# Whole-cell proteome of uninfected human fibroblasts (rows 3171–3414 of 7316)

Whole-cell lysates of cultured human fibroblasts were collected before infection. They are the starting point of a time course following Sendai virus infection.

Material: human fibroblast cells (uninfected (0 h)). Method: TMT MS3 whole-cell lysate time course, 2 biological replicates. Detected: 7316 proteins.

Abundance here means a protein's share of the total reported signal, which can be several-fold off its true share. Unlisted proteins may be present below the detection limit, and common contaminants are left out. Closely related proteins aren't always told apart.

{"Rank": 3171, "Symbol": "PTPRF", "Protein": "Receptor-type tyrosine-protein phosphatase F", "Amount (ppm)": 81}
{"Rank": 3172, "Symbol": "PTPRG", "Protein": "Receptor-type tyrosine-protein phosphatase gamma", "Amount (ppm)": 81}
{"Rank": 3173, "Symbol": "RNF114", "Protein": "E3 ubiquitin-protein ligase RNF114", "Amount (ppm)": 81}
{"Rank": 3174, "Symbol": "POLR1E", "Protein": "DNA-directed RNA polymerase I subunit RPA49", "Amount (ppm)": 81}
{"Rank": 3175, "Symbol": "IMPDH1", "Protein": "Inosine-5'-monophosphate dehydrogenase 1", "Amount (ppm)": 81}
{"Rank": 3176, "Symbol": "VPS37A", "Protein": "Vacuolar protein sorting-associated protein 37A", "Amount (ppm)": 81}
{"Rank": 3177, "Symbol": "TBC1D13", "Protein": "TBC1 domain family member 13", "Amount (ppm)": 81}
{"Rank": 3178, "Symbol": "DBR1", "Protein": "Lariat debranching enzyme", "Amount (ppm)": 81}
{"Rank": 3179, "Symbol": "PDCL3", "Protein": "Phosducin-like protein 3", "Amount (ppm)": 81}
{"Rank": 3180, "Symbol": "SRSF2", "Protein": "Serine/arginine-rich splicing factor 2", "Amount (ppm)": 81}
{"Rank": 3181, "Symbol": "IKBKB", "Protein": "Inhibitor of nuclear factor kappa-B kinase subunit beta", "Amount (ppm)": 81}
{"Rank": 3182, "Symbol": "URI1", "Protein": "Unconventional prefoldin RPB5 interactor 1", "Amount (ppm)": 81}
{"Rank": 3183, "Symbol": "RAD23A", "Protein": "UV excision repair protein RAD23 homolog A", "Amount (ppm)": 81}
{"Rank": 3184, "Symbol": "MIPEP", "Protein": "Mitochondrial intermediate peptidase", "Amount (ppm)": 81}
{"Rank": 3185, "Symbol": "NUP37", "Protein": "Nucleoporin Nup37", "Amount (ppm)": 81}
{"Rank": 3186, "Symbol": "PIH1D1", "Protein": "PIH1 domain-containing protein 1", "Amount (ppm)": 81}
{"Rank": 3187, "Symbol": "TPST2", "Protein": "Protein-tyrosine sulfotransferase 2", "Amount (ppm)": 81}
{"Rank": 3188, "Symbol": "CSTF1", "Protein": "Cleavage stimulation factor subunit 1", "Amount (ppm)": 81}
{"Rank": 3189, "Symbol": "SF3A2", "Protein": "Splicing factor 3A subunit 2", "Amount (ppm)": 81}
{"Rank": 3190, "Symbol": "TBCC", "Protein": "Tubulin-specific chaperone C", "Amount (ppm)": 81}
{"Rank": 3191, "Symbol": "RPRD1B", "Protein": "Regulation of nuclear pre-mRNA domain-containing protein 1B", "Amount (ppm)": 81}
{"Rank": 3192, "Symbol": "LRRC8A", "Protein": "Volume-regulated anion channel subunit LRRC8A", "Amount (ppm)": 81}
{"Rank": 3193, "Symbol": "RRAGB", "Protein": "Ras-related GTP-binding protein B", "Amount (ppm)": 81}
{"Rank": 3194, "Symbol": "SLC12A2", "Protein": "Solute carrier family 12 member 2", "Amount (ppm)": 81}
{"Rank": 3195, "Symbol": "SIPA1", "Protein": "Signal-induced proliferation-associated protein 1", "Amount (ppm)": 81}
{"Rank": 3196, "Symbol": "MPDZ", "Protein": "Multiple PDZ domain protein", "Amount (ppm)": 81}
{"Rank": 3197, "Symbol": "NCBP3", "Protein": "Nuclear cap-binding protein subunit 3", "Amount (ppm)": 81}
{"Rank": 3198, "Symbol": "GJA1", "Protein": "Gap junction alpha-1 protein", "Amount (ppm)": 81}
{"Rank": 3199, "Symbol": "MMS19", "Protein": "MMS19 nucleotide excision repair protein homolog", "Amount (ppm)": 80}
{"Rank": 3200, "Symbol": "CRIP1", "Protein": "Cysteine-rich protein 1", "Amount (ppm)": 80}
{"Rank": 3201, "Symbol": "BABAM2", "Protein": "BRISC and BRCA1-A complex member 2", "Amount (ppm)": 80}
{"Rank": 3202, "Symbol": "NTAN1", "Protein": "Protein N-terminal asparagine amidohydrolase", "Amount (ppm)": 80}
{"Rank": 3203, "Symbol": "IRF3", "Protein": "Interferon regulatory factor 3", "Amount (ppm)": 80}
{"Rank": 3204, "Symbol": "SLC4A7", "Protein": "Sodium bicarbonate cotransporter 3", "Amount (ppm)": 80}
{"Rank": 3205, "Symbol": "MASP1", "Protein": "Mannan-binding lectin serine protease 1", "Amount (ppm)": 80}
{"Rank": 3206, "Symbol": "CDK12", "Protein": "Cyclin-dependent kinase 12", "Amount (ppm)": 80}
{"Rank": 3207, "Symbol": "PIK3R1", "Protein": "Phosphatidylinositol 3-kinase regulatory subunit alpha", "Amount (ppm)": 80}
{"Rank": 3208, "Symbol": "KDM2A", "Protein": "Lysine-specific demethylase 2A", "Amount (ppm)": 80}
{"Rank": 3209, "Symbol": "MTX2", "Protein": "Metaxin-2", "Amount (ppm)": 80}
{"Rank": 3210, "Symbol": "SOWAHC", "Protein": "Ankyrin repeat domain-containing protein SOWAHC", "Amount (ppm)": 80}
{"Rank": 3211, "Symbol": "LAMA2", "Protein": "Laminin subunit alpha-2", "Amount (ppm)": 80}
{"Rank": 3212, "Symbol": "KIN", "Protein": "DNA/RNA-binding protein KIN17", "Amount (ppm)": 80}
{"Rank": 3213, "Symbol": "DTD1", "Protein": "D-aminoacyl-tRNA deacylase 1", "Amount (ppm)": 80}
{"Rank": 3214, "Symbol": "QSER1", "Protein": "Glutamine and serine-rich protein 1", "Amount (ppm)": 80}
{"Rank": 3215, "Symbol": "ANXA3", "Protein": "Annexin A3", "Amount (ppm)": 80}
{"Rank": 3216, "Symbol": "DHPS", "Protein": "Deoxyhypusine synthase", "Amount (ppm)": 80}
{"Rank": 3217, "Symbol": "GCLM", "Protein": "Glutamate--cysteine ligase regulatory subunit", "Amount (ppm)": 80}
{"Rank": 3218, "Symbol": "TCP11L1", "Protein": "T-complex protein 11-like protein 1", "Amount (ppm)": 80}
{"Rank": 3219, "Symbol": "APLP2", "Protein": "Amyloid beta precursor like protein 2", "Amount (ppm)": 80}
{"Rank": 3220, "Symbol": "MAPRE2", "Protein": "Microtubule-associated protein RP/EB family member 2", "Amount (ppm)": 80}
{"Rank": 3221, "Symbol": "PRR12", "Protein": "Proline-rich protein 12", "Amount (ppm)": 80}
{"Rank": 3222, "Symbol": "MAPK8", "Protein": "Mitogen-activated protein kinase 8", "Amount (ppm)": 80}
{"Rank": 3223, "Symbol": "ARPC4", "Protein": "Actin-related protein 2/3 complex subunit 4", "Amount (ppm)": 80}
{"Rank": 3224, "Symbol": "SRP19", "Protein": "Signal recognition particle 19 kDa protein", "Amount (ppm)": 80}
{"Rank": 3225, "Symbol": "CPXM2", "Protein": "Inactive carboxypeptidase-like protein X2", "Amount (ppm)": 80}
{"Rank": 3226, "Symbol": "LACTB", "Protein": "Serine beta-lactamase-like protein LACTB, mitochondrial", "Amount (ppm)": 80}
{"Rank": 3227, "Symbol": "SNX14", "Protein": "Sorting nexin-14", "Amount (ppm)": 80}
{"Rank": 3228, "Symbol": "BCCIP", "Protein": "BRCA2 and CDKN1A-interacting protein", "Amount (ppm)": 80}
{"Rank": 3229, "Symbol": "CEMIP2", "Protein": "Cell surface hyaluronidase CEMIP2", "Amount (ppm)": 80}
{"Rank": 3230, "Symbol": "TTF2", "Protein": "Transcription termination factor 2", "Amount (ppm)": 80}
{"Rank": 3231, "Symbol": "CDC42EP4", "Protein": "Cdc42 effector protein 4", "Amount (ppm)": 80}
{"Rank": 3232, "Symbol": "MRPL19", "Protein": "Large ribosomal subunit protein bL19m", "Amount (ppm)": 80}
{"Rank": 3233, "Symbol": "PPIL3", "Protein": "Peptidyl-prolyl cis-trans isomerase-like 3", "Amount (ppm)": 80}
{"Rank": 3234, "Symbol": "LTV1", "Protein": "Protein LTV1 homolog", "Amount (ppm)": 80}
{"Rank": 3235, "Symbol": "CRYAB", "Protein": "Alpha-crystallin B chain", "Amount (ppm)": 80}
{"Rank": 3236, "Symbol": "ARL2", "Protein": "ADP-ribosylation factor-like protein 2", "Amount (ppm)": 79}
{"Rank": 3237, "Symbol": "SEC61B", "Protein": "Protein transport protein Sec61 subunit beta", "Amount (ppm)": 79}
{"Rank": 3238, "Symbol": "IFI35", "Protein": "Interferon-induced 35 kDa protein", "Amount (ppm)": 79}
{"Rank": 3239, "Symbol": "CRYZL1", "Protein": "Quinone oxidoreductase-like protein 1", "Amount (ppm)": 79}
{"Rank": 3240, "Symbol": "CDK17", "Protein": "Cyclin-dependent kinase 17", "Amount (ppm)": 79}
{"Rank": 3241, "Symbol": "TMEM165", "Protein": "Putative divalent cation/proton antiporter TMEM165", "Amount (ppm)": 79}
{"Rank": 3242, "Symbol": "ANKRD50", "Protein": "Ankyrin repeat domain-containing protein 50", "Amount (ppm)": 79}
{"Rank": 3243, "Symbol": "SLIT2", "Protein": "Slit homolog 2 protein", "Amount (ppm)": 79}
{"Rank": 3244, "Symbol": "NCSTN", "Protein": "Nicastrin", "Amount (ppm)": 79}
{"Rank": 3245, "Symbol": "ARHGEF6", "Protein": "Rho guanine nucleotide exchange factor 6", "Amount (ppm)": 79}
{"Rank": 3246, "Symbol": "ALDH6A1", "Protein": "Methylmalonate-semialdehyde/malonate-semialdehyde dehydrogenase [acylating], mitochondrial", "Amount (ppm)": 79}
{"Rank": 3247, "Symbol": "SFRP1", "Protein": "Secreted frizzled-related protein 1", "Amount (ppm)": 79}
{"Rank": 3248, "Symbol": "IFT81", "Protein": "Intraflagellar transport protein 81 homolog", "Amount (ppm)": 79}
{"Rank": 3249, "Symbol": "YTHDC2", "Protein": "3'-5' RNA helicase YTHDC2", "Amount (ppm)": 79}
{"Rank": 3250, "Symbol": "FAM136A", "Protein": "Protein FAM136A", "Amount (ppm)": 79}
{"Rank": 3251, "Symbol": "STAMBP", "Protein": "STAM-binding protein", "Amount (ppm)": 79}
{"Rank": 3252, "Symbol": "DCTD", "Protein": "Deoxycytidylate deaminase", "Amount (ppm)": 79}
{"Rank": 3253, "Symbol": "LACTB2", "Protein": "Endoribonuclease LACTB2", "Amount (ppm)": 79}
{"Rank": 3254, "Symbol": "TAX1BP3", "Protein": "Tax1-binding protein 3", "Amount (ppm)": 79}
{"Rank": 3255, "Symbol": "ZFYVE19", "Protein": "Abscission/NoCut checkpoint regulator", "Amount (ppm)": 79}
{"Rank": 3256, "Symbol": "GYS1", "Protein": "Glycogen [starch] synthase, muscle", "Amount (ppm)": 79}
{"Rank": 3257, "Symbol": "NEK1", "Protein": "Serine/threonine-protein kinase Nek1", "Amount (ppm)": 79}
{"Rank": 3258, "Symbol": "MED14", "Protein": "Mediator of RNA polymerase II transcription subunit 14", "Amount (ppm)": 79}
{"Rank": 3259, "Symbol": "DYNLRB1", "Protein": "Dynein light chain roadblock-type 1", "Amount (ppm)": 79}
{"Rank": 3260, "Symbol": "SPAG7", "Protein": "Sperm-associated antigen 7", "Amount (ppm)": 79}
{"Rank": 3261, "Symbol": "TIMM50", "Protein": "Mitochondrial import inner membrane translocase subunit TIM50", "Amount (ppm)": 79}
{"Rank": 3262, "Symbol": "RFC5", "Protein": "Replication factor C subunit 5", "Amount (ppm)": 79}
{"Rank": 3263, "Symbol": "ATP6AP1", "Protein": "V-type proton ATPase subunit S1", "Amount (ppm)": 79}
{"Rank": 3264, "Symbol": "BECN1", "Protein": "Beclin-1", "Amount (ppm)": 78}
{"Rank": 3265, "Symbol": "NSUN5", "Protein": "28S rRNA (cytosine-C(5))-methyltransferase", "Amount (ppm)": 78}
{"Rank": 3266, "Symbol": "ERCC2", "Protein": "General transcription and DNA repair factor IIH helicase subunit XPD", "Amount (ppm)": 78}
{"Rank": 3267, "Symbol": "KMT2D", "Protein": "Histone-lysine N-methyltransferase 2D", "Amount (ppm)": 78}
{"Rank": 3268, "Symbol": "FASTKD2", "Protein": "FAST kinase domain-containing protein 2, mitochondrial", "Amount (ppm)": 78}
{"Rank": 3269, "Symbol": "FRG1", "Protein": "Protein FRG1", "Amount (ppm)": 78}
{"Rank": 3270, "Symbol": "GTF2H1", "Protein": "General transcription factor IIH subunit 1", "Amount (ppm)": 78}
{"Rank": 3271, "Symbol": "SH3PXD2A", "Protein": "SH3 and PX domain-containing protein 2A", "Amount (ppm)": 78}
{"Rank": 3272, "Symbol": "PACSIN3", "Protein": "Protein kinase C and casein kinase substrate in neurons protein 3", "Amount (ppm)": 78}
{"Rank": 3273, "Symbol": "MAN1B1", "Protein": "Endoplasmic reticulum mannosyl-oligosaccharide 1,2-alpha-mannosidase", "Amount (ppm)": 78}
{"Rank": 3274, "Symbol": "CNST", "Protein": "Consortin", "Amount (ppm)": 78}
{"Rank": 3275, "Symbol": "RNASEL", "Protein": "2-5A-dependent ribonuclease", "Amount (ppm)": 78}
{"Rank": 3276, "Symbol": "LANCL1", "Protein": "Glutathione S-transferase LANCL1", "Amount (ppm)": 78}
{"Rank": 3277, "Symbol": "METTL13", "Protein": "eEF1A lysine and N-terminal methyltransferase", "Amount (ppm)": 78}
{"Rank": 3278, "Symbol": "HMGCL", "Protein": "Hydroxymethylglutaryl-CoA lyase, mitochondrial", "Amount (ppm)": 78}
{"Rank": 3279, "Symbol": "PIK3R2", "Protein": "Phosphatidylinositol 3-kinase regulatory subunit beta", "Amount (ppm)": 78}
{"Rank": 3280, "Symbol": "TANGO6", "Protein": "Transport and Golgi organization protein 6 homolog", "Amount (ppm)": 78}
{"Rank": 3281, "Symbol": "YTHDC1", "Protein": "YTH domain-containing protein 1", "Amount (ppm)": 78}
{"Rank": 3282, "Symbol": "RINT1", "Protein": "RAD50-interacting protein 1", "Amount (ppm)": 78}
{"Rank": 3283, "Symbol": "EHHADH", "Protein": "Peroxisomal bifunctional enzyme", "Amount (ppm)": 78}
{"Rank": 3284, "Symbol": "SLIRP", "Protein": "SRA stem-loop-interacting RNA-binding protein, mitochondrial", "Amount (ppm)": 77}
{"Rank": 3285, "Symbol": "CARHSP1", "Protein": "Calcium-regulated heat-stable protein 1", "Amount (ppm)": 77}
{"Rank": 3286, "Symbol": "CHST3", "Protein": "Carbohydrate sulfotransferase 3", "Amount (ppm)": 77}
{"Rank": 3287, "Symbol": "TYMS", "Protein": "Thymidylate synthase", "Amount (ppm)": 77}
{"Rank": 3288, "Symbol": "SCAF11", "Protein": "Protein SCAF11", "Amount (ppm)": 77}
{"Rank": 3289, "Symbol": "LRRC42", "Protein": "Leucine-rich repeat-containing protein 42", "Amount (ppm)": 77}
{"Rank": 3290, "Symbol": "SMAP", "Protein": "Small acidic protein", "Amount (ppm)": 77}
{"Rank": 3291, "Symbol": "VTI1B", "Protein": "Vesicle transport through interaction with t-SNAREs homolog 1B", "Amount (ppm)": 77}
{"Rank": 3292, "Symbol": "NRBP1", "Protein": "Nuclear receptor-binding protein", "Amount (ppm)": 77}
{"Rank": 3293, "Symbol": "NCK2", "Protein": "Cytoplasmic protein NCK2", "Amount (ppm)": 77}
{"Rank": 3294, "Symbol": "HAT1", "Protein": "Histone acetyltransferase type B catalytic subunit", "Amount (ppm)": 77}
{"Rank": 3295, "Symbol": "STRN4", "Protein": "Striatin-4", "Amount (ppm)": 77}
{"Rank": 3296, "Symbol": "R3HCC1", "Protein": "R3H and coiled-coil domain-containing protein 1", "Amount (ppm)": 77}
{"Rank": 3297, "Symbol": "CASP4", "Protein": "Caspase-4", "Amount (ppm)": 77}
{"Rank": 3298, "Symbol": "RUFY2", "Protein": "RUN and FYVE domain-containing protein 2", "Amount (ppm)": 77}
{"Rank": 3299, "Symbol": "MASTL", "Protein": "Serine/threonine-protein kinase greatwall", "Amount (ppm)": 77}
{"Rank": 3300, "Symbol": "PRKD2", "Protein": "Serine/threonine-protein kinase D2", "Amount (ppm)": 77}
{"Rank": 3301, "Symbol": "RHOB", "Protein": "Rho-related GTP-binding protein RhoB", "Amount (ppm)": 77}
{"Rank": 3302, "Symbol": "SGTB", "Protein": "Small glutamine-rich tetratricopeptide repeat-containing protein beta", "Amount (ppm)": 77}
{"Rank": 3303, "Symbol": "DAP3", "Protein": "Small ribosomal subunit protein mS29", "Amount (ppm)": 77}
{"Rank": 3304, "Symbol": "CTDP1", "Protein": "RNA polymerase II subunit A C-terminal domain phosphatase", "Amount (ppm)": 77}
{"Rank": 3305, "Symbol": "NFXL1", "Protein": "NF-X1-type zinc finger protein NFXL1", "Amount (ppm)": 77}
{"Rank": 3306, "Symbol": "CLPP", "Protein": "ATP-dependent Clp protease proteolytic subunit, mitochondrial", "Amount (ppm)": 77}
{"Rank": 3307, "Symbol": "POLR2D", "Protein": "DNA-directed RNA polymerase II subunit RPB4", "Amount (ppm)": 77}
{"Rank": 3308, "Symbol": "RNF31", "Protein": "E3 ubiquitin-protein ligase RNF31", "Amount (ppm)": 77}
{"Rank": 3309, "Symbol": "PURA", "Protein": "Transcriptional activator protein Pur-alpha", "Amount (ppm)": 77}
{"Rank": 3310, "Symbol": "SMC6", "Protein": "Structural maintenance of chromosomes protein 6", "Amount (ppm)": 77}
{"Rank": 3311, "Symbol": "MRPL45", "Protein": "Large ribosomal subunit protein mL45", "Amount (ppm)": 76}
{"Rank": 3312, "Symbol": "B3GLCT", "Protein": "Beta-1,3-glucosyltransferase", "Amount (ppm)": 76}
{"Rank": 3313, "Symbol": "UTP11", "Protein": "Probable U3 small nucleolar RNA-associated protein 11", "Amount (ppm)": 76}
{"Rank": 3314, "Symbol": "WRNIP1", "Protein": "ATPase WRNIP1", "Amount (ppm)": 76}
{"Rank": 3315, "Symbol": "SEPHS1", "Protein": "Selenide, water dikinase 1", "Amount (ppm)": 76}
{"Rank": 3316, "Symbol": "TASOR2", "Protein": "Protein TASOR 2", "Amount (ppm)": 76}
{"Rank": 3317, "Symbol": "BIRC2", "Protein": "Baculoviral IAP repeat-containing protein 2", "Amount (ppm)": 76}
{"Rank": 3318, "Symbol": "GNE", "Protein": "Bifunctional UDP-N-acetylglucosamine 2-epimerase/N-acetylmannosamine kinase", "Amount (ppm)": 76}
{"Rank": 3319, "Symbol": "CHST14", "Protein": "Carbohydrate sulfotransferase 14", "Amount (ppm)": 76}
{"Rank": 3320, "Symbol": "ERGIC1", "Protein": "Endoplasmic reticulum-Golgi intermediate compartment protein 1", "Amount (ppm)": 76}
{"Rank": 3321, "Symbol": "CHM", "Protein": "Rab proteins geranylgeranyltransferase component A 1", "Amount (ppm)": 76}
{"Rank": 3322, "Symbol": "WDR62", "Protein": "WD repeat-containing protein 62", "Amount (ppm)": 76}
{"Rank": 3323, "Symbol": "MAK16", "Protein": "Protein MAK16 homolog", "Amount (ppm)": 76}
{"Rank": 3324, "Symbol": "ASCC1", "Protein": "Activating signal cointegrator 1 complex subunit 1", "Amount (ppm)": 76}
{"Rank": 3325, "Symbol": "ELL", "Protein": "RNA polymerase II elongation factor ELL", "Amount (ppm)": 76}
{"Rank": 3326, "Symbol": "CLEC16A", "Protein": "Protein CLEC16A", "Amount (ppm)": 76}
{"Rank": 3327, "Symbol": "ELP3", "Protein": "Elongator complex protein 3", "Amount (ppm)": 76}
{"Rank": 3328, "Symbol": "RC3H2", "Protein": "Roquin-2", "Amount (ppm)": 76}
{"Rank": 3329, "Symbol": "DCHS1", "Protein": "Protocadherin-16", "Amount (ppm)": 76}
{"Rank": 3330, "Symbol": "AHDC1", "Protein": "Transcription factor Gibbin", "Amount (ppm)": 76}
{"Rank": 3331, "Symbol": "PRAG1", "Protein": "Inactive tyrosine-protein kinase PRAG1", "Amount (ppm)": 76}
{"Rank": 3332, "Symbol": "CDYL", "Protein": "Chromodomain Y-like protein", "Amount (ppm)": 76}
{"Rank": 3333, "Symbol": "CYB5R1", "Protein": "NADH-cytochrome b5 reductase 1", "Amount (ppm)": 76}
{"Rank": 3334, "Symbol": "SMARCAD1", "Protein": "SWI/SNF-related matrix-associated actin-dependent regulator of chromatin subfamily A containing DEAD/H box 1", "Amount (ppm)": 76}
{"Rank": 3335, "Symbol": "MRPS7", "Protein": "Small ribosomal subunit protein uS7m", "Amount (ppm)": 76}
{"Rank": 3336, "Symbol": "HMOX1", "Protein": "Heme oxygenase 1", "Amount (ppm)": 76}
{"Rank": 3337, "Symbol": "RTF2", "Protein": "Replication termination factor 2", "Amount (ppm)": 76}
{"Rank": 3338, "Symbol": "MRPL49", "Protein": "Large ribosomal subunit protein mL49", "Amount (ppm)": 76}
{"Rank": 3339, "Symbol": "NT5DC3", "Protein": "5'-nucleotidase domain-containing protein 3", "Amount (ppm)": 76}
{"Rank": 3340, "Symbol": "XPC", "Protein": "DNA repair protein complementing XP-C cells", "Amount (ppm)": 76}
{"Rank": 3341, "Symbol": "SSR1", "Protein": "Translocon-associated protein subunit alpha", "Amount (ppm)": 76}
{"Rank": 3342, "Symbol": "GNB1", "Protein": "Guanine nucleotide-binding protein G(I)/G(S)/G(T) subunit beta-1", "Amount (ppm)": 76}
{"Rank": 3343, "Symbol": "NAA30", "Protein": "N-alpha-acetyltransferase 30", "Amount (ppm)": 76}
{"Rank": 3344, "Symbol": "OTUD7B", "Protein": "OTU domain-containing protein 7B", "Amount (ppm)": 76}
{"Rank": 3345, "Symbol": "TRPM4", "Protein": "Transient receptor potential cation channel subfamily M member 4", "Amount (ppm)": 76}
{"Rank": 3346, "Symbol": "MRPL9", "Protein": "Large ribosomal subunit protein bL9m", "Amount (ppm)": 76}
{"Rank": 3347, "Symbol": "PRIM2", "Protein": "DNA primase large subunit", "Amount (ppm)": 76}
{"Rank": 3348, "Symbol": "HIRIP3", "Protein": "HIRA-interacting protein 3", "Amount (ppm)": 76}
{"Rank": 3349, "Symbol": "AFTPH", "Protein": "Aftiphilin", "Amount (ppm)": 76}
{"Rank": 3350, "Symbol": "DIP2C", "Protein": "Disco-interacting protein 2 homolog C", "Amount (ppm)": 76}
{"Rank": 3351, "Symbol": "GSDMD", "Protein": "Gasdermin-D", "Amount (ppm)": 76}
{"Rank": 3352, "Symbol": "UBQLN4", "Protein": "Ubiquilin-4", "Amount (ppm)": 76}
{"Rank": 3353, "Symbol": "GALNT1", "Protein": "Polypeptide N-acetylgalactosaminyltransferase 1", "Amount (ppm)": 76}
{"Rank": 3354, "Symbol": "RAB8B", "Protein": "Ras-related protein Rab-8B", "Amount (ppm)": 76}
{"Rank": 3355, "Symbol": "COMMD5", "Protein": "COMM domain-containing protein 5", "Amount (ppm)": 76}
{"Rank": 3356, "Symbol": "MTCH2", "Protein": "Mitochondrial carrier homolog 2", "Amount (ppm)": 75}
{"Rank": 3357, "Symbol": "PSMG1", "Protein": "Proteasome assembly chaperone 1", "Amount (ppm)": 75}
{"Rank": 3358, "Symbol": "TMED5", "Protein": "Transmembrane emp24 domain-containing protein 5", "Amount (ppm)": 75}
{"Rank": 3359, "Symbol": "MCMBP", "Protein": "Mini-chromosome maintenance complex-binding protein", "Amount (ppm)": 75}
{"Rank": 3360, "Symbol": "L3HYPDH", "Protein": "Trans-3-hydroxy-L-proline dehydratase", "Amount (ppm)": 75}
{"Rank": 3361, "Symbol": "PHACTR4", "Protein": "Phosphatase and actin regulator 4", "Amount (ppm)": 75}
{"Rank": 3362, "Symbol": "UBQLN2", "Protein": "Ubiquilin-2", "Amount (ppm)": 75}
{"Rank": 3363, "Symbol": "PGRMC1", "Protein": "Membrane-associated progesterone receptor component 1", "Amount (ppm)": 75}
{"Rank": 3364, "Symbol": "LAMP1", "Protein": "Lysosome-associated membrane glycoprotein 1", "Amount (ppm)": 75}
{"Rank": 3365, "Symbol": "DAZAP1", "Protein": "DAZ-associated protein 1", "Amount (ppm)": 75}
{"Rank": 3366, "Symbol": "DYRK1A", "Protein": "Dual specificity tyrosine-phosphorylation-regulated kinase 1A", "Amount (ppm)": 75}
{"Rank": 3367, "Symbol": "MAP2K4", "Protein": "Dual specificity mitogen-activated protein kinase kinase 4", "Amount (ppm)": 75}
{"Rank": 3368, "Symbol": "RBM5", "Protein": "RNA-binding protein 5", "Amount (ppm)": 75}
{"Rank": 3369, "Symbol": "TCF20", "Protein": "Transcription factor 20", "Amount (ppm)": 75}
{"Rank": 3370, "Symbol": "CD9", "Protein": "CD9 antigen", "Amount (ppm)": 75}
{"Rank": 3371, "Symbol": "NAE1", "Protein": "NEDD8-activating enzyme E1 regulatory subunit", "Amount (ppm)": 75}
{"Rank": 3372, "Symbol": "UCKL1", "Protein": "Uridine-cytidine kinase-like 1", "Amount (ppm)": 75}
{"Rank": 3373, "Symbol": "SIL1", "Protein": "Nucleotide exchange factor SIL1", "Amount (ppm)": 75}
{"Rank": 3374, "Symbol": "HINT1", "Protein": "Adenosine 5'-monophosphoramidase HINT1", "Amount (ppm)": 75}
{"Rank": 3375, "Symbol": "RFC2", "Protein": "Replication factor C subunit 2", "Amount (ppm)": 75}
{"Rank": 3376, "Symbol": "AACS", "Protein": "Acetoacetyl-CoA synthetase", "Amount (ppm)": 75}
{"Rank": 3377, "Symbol": "MED17", "Protein": "Mediator of RNA polymerase II transcription subunit 17", "Amount (ppm)": 75}
{"Rank": 3378, "Symbol": "CASK", "Protein": "Peripheral plasma membrane protein CASK", "Amount (ppm)": 75}
{"Rank": 3379, "Symbol": "NELFA", "Protein": "Negative elongation factor A", "Amount (ppm)": 75}
{"Rank": 3380, "Symbol": "GRWD1", "Protein": "Glutamate-rich WD repeat-containing protein 1", "Amount (ppm)": 75}
{"Rank": 3381, "Symbol": "HSPA4L", "Protein": "Heat shock 70 kDa protein 4L", "Amount (ppm)": 75}
{"Rank": 3382, "Symbol": "PELO", "Protein": "Protein pelota homolog", "Amount (ppm)": 75}
{"Rank": 3383, "Symbol": "PRPF4", "Protein": "U4/U6 small nuclear ribonucleoprotein Prp4", "Amount (ppm)": 75}
{"Rank": 3384, "Symbol": "C11orf54", "Protein": "Ester hydrolase C11orf54", "Amount (ppm)": 75}
{"Rank": 3385, "Symbol": "SLU7", "Protein": "Pre-mRNA-splicing factor SLU7", "Amount (ppm)": 75}
{"Rank": 3386, "Symbol": "NOL7", "Protein": "U3 small nucleolar RNA-associated protein NOL7", "Amount (ppm)": 75}
{"Rank": 3387, "Symbol": "PPIE", "Protein": "Peptidyl-prolyl cis-trans isomerase E", "Amount (ppm)": 75}
{"Rank": 3388, "Symbol": "TWF2", "Protein": "Twinfilin-2", "Amount (ppm)": 75}
{"Rank": 3389, "Symbol": "ODR4", "Protein": "Protein odr-4 homolog", "Amount (ppm)": 75}
{"Rank": 3390, "Symbol": "LMBRD2", "Protein": "G-protein coupled receptor-associated protein LMBRD2", "Amount (ppm)": 75}
{"Rank": 3391, "Symbol": "VEZF1", "Protein": "Vascular endothelial zinc finger 1", "Amount (ppm)": 75}
{"Rank": 3392, "Symbol": "EXOSC8", "Protein": "Exosome complex component RRP43", "Amount (ppm)": 75}
{"Rank": 3393, "Symbol": "GUSB", "Protein": "Beta-glucuronidase", "Amount (ppm)": 75}
{"Rank": 3394, "Symbol": "EXOSC9", "Protein": "Exosome complex component RRP45", "Amount (ppm)": 75}
{"Rank": 3395, "Symbol": "RIGI", "Protein": "Antiviral innate immune response receptor RIG-I", "Amount (ppm)": 75}
{"Rank": 3396, "Symbol": "CHD9", "Protein": "Chromodomain-helicase-DNA-binding protein 9", "Amount (ppm)": 74}
{"Rank": 3397, "Symbol": "MOGS", "Protein": "Mannosyl-oligosaccharide glucosidase", "Amount (ppm)": 74}
{"Rank": 3398, "Symbol": "KDM1B", "Protein": "Lysine-specific histone demethylase 2", "Amount (ppm)": 74}
{"Rank": 3399, "Symbol": "ECSIT", "Protein": "Evolutionarily conserved signaling intermediate in Toll pathway, mitochondrial", "Amount (ppm)": 74}
{"Rank": 3400, "Symbol": "NDUFS8", "Protein": "NADH dehydrogenase [ubiquinone] iron-sulfur protein 8, mitochondrial", "Amount (ppm)": 74}
{"Rank": 3401, "Symbol": "NT5C3A", "Protein": "Cytosolic 5'-nucleotidase 3A", "Amount (ppm)": 74}
{"Rank": 3402, "Symbol": "YTHDF2", "Protein": "YTH domain-containing family protein 2", "Amount (ppm)": 74}
{"Rank": 3403, "Symbol": "STX7", "Protein": "Syntaxin-7", "Amount (ppm)": 74}
{"Rank": 3404, "Symbol": "BICC1", "Protein": "Protein bicaudal C homolog 1", "Amount (ppm)": 74}
{"Rank": 3405, "Symbol": "TCF12", "Protein": "Transcription factor 12", "Amount (ppm)": 74}
{"Rank": 3406, "Symbol": "NHSL3", "Protein": "NHS-like protein 3", "Amount (ppm)": 74}
{"Rank": 3407, "Symbol": "RILPL1", "Protein": "RILP-like protein 1", "Amount (ppm)": 74}
{"Rank": 3408, "Symbol": "RPS6KB1", "Protein": "Ribosomal protein S6 kinase beta-1", "Amount (ppm)": 74}
{"Rank": 3409, "Symbol": "HECW2", "Protein": "E3 ubiquitin-protein ligase HECW2", "Amount (ppm)": 74}
{"Rank": 3410, "Symbol": "RBSN", "Protein": "Rabenosyn-5", "Amount (ppm)": 74}
{"Rank": 3411, "Symbol": "BCAM", "Protein": "Basal cell adhesion molecule", "Amount (ppm)": 74}
{"Rank": 3412, "Symbol": "TXNL4A", "Protein": "Thioredoxin-like protein 4A", "Amount (ppm)": 74}
{"Rank": 3413, "Symbol": "PAK4", "Protein": "Serine/threonine-protein kinase PAK 4", "Amount (ppm)": 74}
{"Rank": 3414, "Symbol": "ABI1", "Protein": "Abl interactor 1", "Amount (ppm)": 74}